Homo sapiens EPC1 – Enhancer of polycomb homolog 1

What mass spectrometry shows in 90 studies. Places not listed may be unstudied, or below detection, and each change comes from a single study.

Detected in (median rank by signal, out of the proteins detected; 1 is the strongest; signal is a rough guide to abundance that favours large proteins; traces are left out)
* D283 Med cells [no. 3200 of 9600 (1 study)]
* prostate cancer organoids [no. 2900 of 7100 (1 study)]
* LPS141 cells [no. 2900 of 6600 (1 study)]
* HEK293T cells [no. 3600 of 7400 (4 studies, 2400 to 6600)]
* Huh7 cells (Homo sapiens with Severe acute respiratory syndrome coronavirus 2) [no. 3700 of 7600 (1 study)]
* NCI-H929 cells [no. 3900 of 8500 (1 study)]
* LS180 cells [no. 4500 of 11000 (1 study)]
* HLE-B3 cells [no. 2900 of 4600 (1 study)]
* endothelial colony forming cells [no. 4000 of 8300 (1 study)]
* HaCaT cells (Homo sapiens with Human alphaherpesvirus 1) [no. 3600 of 6600 (1 study)]
* Flp-In T-REx 293 cells [no. 4000 of 8300 (1 study)]
* JJN-3 cells [no. 4200 of 8400 (1 study)]
* TEX cells [no. 3700 of 6800 (1 study)]
* KM12L4a cells [no. 3500 of 5600 (1 study)]
* CD4+ T cells [no. 4100 of 7700 (1 study)]
* U2OS cells [no. 4000 of 6900 (4 studies, 2900 to 5300)]
* MCF-7 cells [no. 4100 of 7300 (5 studies, 3000 to 5300)]
* HaCaT cells [no. 3900 of 6600 (1 study)]
* OCI-Ly1 cells [no. 4400 of 7900 (1 study)]
* iPSC-derived neural cells [no. 4500 of 8300 (1 study)]
* Jurkat cells [no. 4300 of 7500 (3 studies, 3200 to 4900)]
* MEL202 R625G-DEG cells [no. 4400 of 7900 (1 study)]
* IMR-90 cells [no. 4600 of 8500 (1 study)]
* MM.1S cells [no. 4600 of 8300 (1 study)]
* LM2 cells [no. 4400 of 7100 (1 study)]
* T-ALL cells [no. 4500 of 7500 (1 study)]
* NALM-6 cells [no. 4800 of 8100 (1 study)]
* Huh7 cells [no. 5100 of 9200 (2 studies, 3700 to 6600)]
* 22Rv1 cells [no. 4600 of 7300 (1 study)]
* induced neurons [no. 4800 of 8000 (2 studies, 3300 to 6200)]
* A549 cells [no. 4700 of 7700 (2 studies, 4300 to 5200)]
* K562 cells [no. 4500 of 7000 (2 studies, 4000 to 5100)]
* SH-SY5Y cells [no. 5000 of 8600 (4 studies, 4200 to 6200)]
* LNCaP AI cells [no. 4500 of 6700 (1 study)]
* THP-1 macrophages [no. 4600 of 7100 (1 study)]
* Merkel cell carcinoma xenograft tumor (Homo sapiens with Mus musculus) [no. 5700 of 11000 (1 study)]
* A549 cells (Homo sapiens with Influenza A virus) [no. 5200 of 8800 (2 studies, 4100 to 6300)]
* HEK293 cells [no. 5200 of 8700 (5 studies, 2200 to 7400)]
* MAST109 cells [no. 5300 of 8700 (1 study)]
* KYSE-270 cells [no. 5200 of 8300 (1 study)]
* hESC-derived organoids [no. 4800 of 7200 (1 study)]
* THP-1 macrophages (Homo sapiens with Vaccinia virus) [no. 4900 of 7200 (1 study)]
* fibroblasts [no. 5100 of 7600 (1 study)]
* embryoid bodies [no. 5700 of 9500 (1 study)]
* induced pluripotent stem cells [no. 6000 of 9600 (1 study)]
* neural stem cells [no. 5600 of 8400 (2 studies, 4700 to 6500)]
* Mast97 cells [no. 5700 of 8700 (1 study)]
* NCI-H660 cells [no. 6000 of 9500 (1 study)]
* TT cells [no. 5500 of 8100 (1 study)]
* HCT116 cells [no. 6400 of 11000 (1 study)]
* MDA-MB-468 cells [no. 6500 of 11000 (1 study)]
* prostate cancer cells [no. 6200 of 9600 (1 study)]
* PSN1 cells [no. 6100 of 8900 (1 study)]
* SK-MEL-28 cells [no. 6700 of 11000 (1 study)]
* iPSC-derived cardiomyocytes [no. 6900 of 11000 (1 study)]
* 1321N1 cells [no. 7000 of 11000 (1 study)]

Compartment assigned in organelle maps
* nucleus [NCI-H1568 cells, NCI-H2009 cells, NCI-H727 cells]
* high-density nucleosol, including ribosome [HCC827 cells, MCF7 cells, U251 cells]

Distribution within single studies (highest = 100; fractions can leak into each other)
* U2OS cells 100, HCT116 cells 61, RPE1 cells 61, HEK293T cells 49
* fractions of neural stem cells: nucleus 100, whole 24, cytosol 11

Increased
* human A549 cells | influenza A virus infection (18 h) vs mock | 1.7-fold (n=3)
* human ASC/TERT1 adipose-derived mesenchymal stem cells carrying an empty vector | osteogenic induction for 14 days vs growth medium (day 0), mock control cells | 2.2-fold (n=3)
* human ASC/TERT1 adipose-derived mesenchymal stem cells carrying a control shRNA vector | osteogenic induction for 14 days vs growth medium (day 0), control shRNA cells | 3.4-fold (n=3)
* FACS-sorted erythroid cells from in vitro differentiation of human CD34+ hematopoietic stem and progenitor cells | late basophilic stage vs proerythroblast/early basophilic stage | 2.8-fold (n=4)
* FACS-sorted erythroid cells from in vitro differentiation of human CD34+ hematopoietic stem and progenitor cells | polychromatophilic stage vs late basophilic stage | 3.7-fold (n=4)
* FACS-sorted erythroid cells from in vitro differentiation of human CD34+ hematopoietic stem and progenitor cells | orthochromatic stage vs polychromatophilic stage | 3.7-fold (n=4)
* human KOLF2.1J iPSCs differentiated into neurons in culture | day 3 of neuronal differentiation vs undifferentiated iPSCs | 1.7-fold (n=5)
* human KOLF2.1J iPSCs differentiated into neurons in culture | day 7 of neuronal differentiation vs undifferentiated iPSCs | 1.9-fold (n=5)
* human Ff-I01 iPSCs differentiated into hepatocyte-like cells in 2D culture | day 7 of differentiation vs day 0 iPSCs | 1.6-fold (n=3)
* human Ff-I01 iPSCs differentiated into hepatocyte-like cells in 2D culture | day 9 of differentiation vs day 0 iPSCs | 1.5-fold (n=3)
* human Ff-I01 iPSCs differentiated into hepatocyte-like cells in 2D culture | day 11 of differentiation vs day 0 iPSCs | 1.4-fold (n=3)
* human Jurkat T cells | activation for 6 h vs unstimulated | 1.8-fold (n=3)
* human Jurkat T cells | activation for 18 h vs unstimulated | 1.6-fold (n=3)
* human MIA PaCa-2 pancreatic cancer cells | JPH203 vs untreated | 1.4-fold (n=3)
* human SH-SY5Y neuroblastoma cells | differentiated vs undifferentiated, wild type | 2-fold (n=3)
* human pluripotent stem cells differentiating into cerebral organoids | 4 days vs 0 min of differentiation | 1.4-fold (n=4)
* human pluripotent stem cells differentiating into cerebral organoids | 8 days vs 0 min of differentiation | 1.3-fold (n=4)
* human U251 glioblastoma cells under continuous temozolomide treatment | temozolomide for 6 days vs untreated | 1.6-fold (n=5)

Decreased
* human acute myeloid leukaemia cells | TGS1 knockdown vs control shRNA | 1.8-fold (n=3)
* primary B cells isolated from human peripheral blood and cultured | EBV infection (4 days) vs uninfected | 2.1-fold (n=3)
* primary B cells isolated from human peripheral blood and cultured | EBV infection (7 days) vs uninfected | 2.2-fold (n=3)
* primary B cells isolated from human peripheral blood and cultured | EBV infection (14 days) vs uninfected | 2.2-fold (n=3)
* primary B cells isolated from human peripheral blood and cultured | EBV infection (28 days) vs uninfected | 2.3-fold (n=3)
* human HEK293T cells | MLN4924 vs DMSO in complete medium | 1.7-fold (n=4)
* human induced pluripotent stem cells differentiated into keratinocytes in culture | day 17 of differentiation vs day 0 | 1.6-fold (n=5)
* human MCF7 breast cancer cells | STARD7 shRNA knockdown vs control shRNA | 1.7-fold (n=3)
* human MCF7 breast cancer cells | long-term estrogen-deprived (LTED) vs parental, both serum-starved and unstimulated | 2-fold (n=3)
* human MCF7 breast cancer cells | long-term estrogen-deprived (LTED) cells in their own estrogen-free medium vs parental cells in normal medium | 1.5-fold (n=3)
* human MDA-MB-231 breast cancer cells | palbociclib (7 days) vs DMSO, in serum-containing medium | 1.3-fold (n=2)
* human MDA-MB-231 breast cancer cells | WEHI-092 (10 µM, 24 h) vs DMSO | 1.7-fold (n=5)
* human MDA-MB-231 breast cancer cells | WEHI-092 (10 µM, 24 h) vs DMSO | 1.7-fold (n=4)
* human MDA-MB-231 breast cancer cells | WEHI-092 (24 h) vs DMSO | 1.7-fold (n=5)
* human PaTu-8902 pancreatic cancer cells | 5 uM brequinar (7 days) vs DMSO | 1.4-fold (n=3)
* human SH-SY5Y neuroblastoma cells | differentiation for 10 days vs undifferentiated, wild type | 1.7-fold (n=3)
* chromatin fraction of human U2OS cells | H2O2 (60 min) vs untreated | 1.6-fold (n=4)
* human WI-38 fibroblast cells | aging vs control | 3-fold

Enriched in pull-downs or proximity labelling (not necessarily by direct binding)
* BirA fusion streptavidin pull-downs from human CTV-1 cells | PU.1 ΔQ-BirA vs NLS-BirA | 3.3-fold (n=3)
* engineered vascular tissues (fibrin-based 3D hydrogels) from primary human aortic smooth muscle cells, deglycosylated | guanidine-extracted ECM-enriched fraction vs tissue lysis buffer soluble fraction | 6-fold (n=7)
* BioID streptavidin pull-downs of BirA*-GR from human Flp-In T-REx 293 cells vs streptavidin pull-downs of BirA* control from human Flp-In T-REx 293 cells | BirA*-GR pull-down vs BirA* alone, both with dexamethasone | 97-fold (n=2)
* streptavidin pull-downs from human HCT116 cells | base-edited endogenous p53-BirA* fusion vs uncut T2A-BirA* cells (no guide RNA) | 25-fold (n=3)
* anti-HA pull-downs from human HEK293 cells | wild-type HA-N-MYC pull-down vs control pull-down | quantified only in WT N-MYC (n=2)
* anti-HA pull-downs from human HEK293 cells | P44L HA-N-MYC pull-down vs control pull-down | quantified only in P44L N-MYC (n=2)
* streptavidin pull-downs of biotinylated proteins from human HEK293T cells | C-terminal BirA-PAX3-FOXO1 proximity labelling vs BirA alone | quantified only in C-BirA PAX3-FOXO1 (n=4)
* native mononucleosome chromatin immunoprecipitates from human HEK293T cells | VPS72 antibody IP vs GFP antibody IP | quantified only in VPS72 IP (n=2)
* streptavidin pull-downs of biotinylated proteins from human MRC-5/hTERT lung fibroblasts expressing TurboID fusions | IRF9-TurboID vs TurboID-GFP, both with IFN-α2 for 120 min | quantified only in IRF9 120 min (n=3)
* streptavidin pull-downs of biotinylated proteins from human RKO cells expressing TurboID-TRIM52 vs streptavidin pull-downs of biotinylated proteins from human RKO cells expressing TurboID-EGFP | TurboID-TRIM52 pull-down vs TurboID-EGFP pull-down, both untreated | 3-fold (n=3)
* BioID proximity-labelled proteins from human T-REx HEK293 cells | Env BioID vs negative control | 7.2-fold (n=4)

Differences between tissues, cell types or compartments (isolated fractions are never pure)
* Homo sapiens CD4+ T cells | nucleus vs cytosol, resting cells | 10-fold higher (n=3)
* human neural stem cells | nucleus vs whole cell input | 4-fold higher (n=4)
* human neural stem cells | nucleus vs cytosol | 8-fold higher (n=4)

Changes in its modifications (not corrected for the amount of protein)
* S357 phosphorylation (Q9H2F5): human cardiac myocytes (HCM) in culture | 10% serum (10 min) vs untreated | 8.2-fold higher (n=4)
* S357 phosphorylation (Q9H2F5): human RPE1 epithelial cells | DYRK1B-SFB overexpression (doxycycline, 36 h) vs DYRK1B control line | 1.9-fold lower (n=2)